**RNA binding motif protein 34 (RBM34) in Gallus gallus**

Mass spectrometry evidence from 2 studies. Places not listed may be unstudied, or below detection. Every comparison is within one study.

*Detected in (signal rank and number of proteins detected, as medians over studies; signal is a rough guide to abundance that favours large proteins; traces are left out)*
DT40 cells  #2800 of 4100 (1 study)
liver  #3700 of 5300 (1 study)

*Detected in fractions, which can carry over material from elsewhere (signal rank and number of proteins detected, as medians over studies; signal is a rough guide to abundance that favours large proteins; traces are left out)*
DT40 cells, chromatin  #750 of 4200 (1 study)